stom (Stomatin), Danio rerio

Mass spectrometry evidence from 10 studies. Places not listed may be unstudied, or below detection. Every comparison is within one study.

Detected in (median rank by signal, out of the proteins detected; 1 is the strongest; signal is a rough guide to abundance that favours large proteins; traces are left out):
- larval trunk	#110 of 5700 (1 study)
- PAC2 cells	#310 of 6400 (1 study)
- embryo	#430 of 1500 (1 study)
- atrium	#830 of 5300 (1 study)
- endothelial cells	#560 of 2000 (1 study)
- ventricle	#980 of 5000 (1 study)
- eye	#870 of 2700 (1 study)
- liver	#1200 of 5200 (1 study)
- gastrointestinal tract	#870 of 1700 (1 study)
- larva	#820 of 1300 (1 study)

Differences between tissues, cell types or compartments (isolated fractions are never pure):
- lens of adult wild-type AB zebrafish; lens nucleus vs lens cortex: 3-fold higher (n=3)